CELE_K10D6.2 Clc-like protein, Caenorhabditis elegans

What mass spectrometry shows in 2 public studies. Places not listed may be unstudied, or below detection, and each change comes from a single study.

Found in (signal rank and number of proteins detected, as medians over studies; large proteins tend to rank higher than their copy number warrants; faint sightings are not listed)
larva — #1900 of 3300 (1 study)
dauer larva — #1800 of 3100 (1 study)

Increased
adult day 12 vs adult day 2, both control RNAi, in whole adult Caenorhabditis elegans worms fed E. coli HT115: 2.4-fold (n=5)